Title: DOT5 (Peroxiredoxin DOT5) in Saccharomyces cerevisiae

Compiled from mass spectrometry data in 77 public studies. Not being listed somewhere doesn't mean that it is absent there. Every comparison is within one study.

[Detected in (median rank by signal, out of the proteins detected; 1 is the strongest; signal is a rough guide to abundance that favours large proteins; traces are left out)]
- cultured cells [#1200 of 3200 (71 studies, middle half 1000 to 1500)]
- meiotic cells [#1200 of 2600 (1 study)]
- colonies [#1600 of 2500 (1 study)]

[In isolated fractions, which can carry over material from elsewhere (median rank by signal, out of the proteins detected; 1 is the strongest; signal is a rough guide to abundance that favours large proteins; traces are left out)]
- cultured cells, soluble fraction [#330 of 1800 (1 study)]
- cultured cells, chromatin [#1300 of 4600 (1 study)]

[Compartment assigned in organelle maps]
- nucleus [yeast cells]

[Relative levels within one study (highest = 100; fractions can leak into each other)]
- fractions of cultured cells: crude membranes 100, whole 79, carbonate-washed membranes 26, ER membranes, Rtn1 immunoisolation 13
- fractions of cultured cells: 30 kDa filter retentate 100, 50 kDa filter retentate 44, 100 kDa filter retentate 35
- fractions of cultured cells: 78,000 g pellet 100, 24,000 g pellet 49, 3,000 g pellet 48, 1,000 g pellet 39, down to 6,000 g pellet 32

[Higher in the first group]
- tunicamycin (4 h) vs untreated, in wild-type Saccharomyces cerevisiae cells grown in SCD medium: 1.6× (n=4)
- 10 h vs 0 h in sporulation medium, in diploid SK1 budding yeast cells: 1.5× (n=3)
- 2 ug/ml tunicamycin (3 h) vs untreated, in whole-cell homogenate of Saccharomyces cerevisiae (strain SSY122) cells grown in SCD medium: 2× (n=3)

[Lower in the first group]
- nitrogen limitation (C/N 30) vs carbon limitation, in Saccharomyces cerevisiae chemostat cultures at dilution rate 0.2 per hour: 1.4× (n=2)
- nitrogen limitation (C/N 50) vs carbon limitation, in Saccharomyces cerevisiae chemostat cultures at dilution rate 0.2 per hour: 1.6× (n=2)
- spe1 deletion vs wild type, both under 6 h nitrogen starvation, in Saccharomyces cerevisiae BY4741 yeast cells: 2.1× (n=4)

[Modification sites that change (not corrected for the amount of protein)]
- T30 phosphorylation (P40553): rim15 deletion vs wild type, both treated with rapamycin for 1 h, in Saccharomyces cerevisiae cells grown in synthetic dextrose complete medium: 3.4× lower (n=3)
- T30 phosphorylation (P40553): rapamycin for 1 h vs untreated, in npr1 deletion cells, in Saccharomyces cerevisiae cells grown in synthetic dextrose complete medium: 1.7× higher (n=3)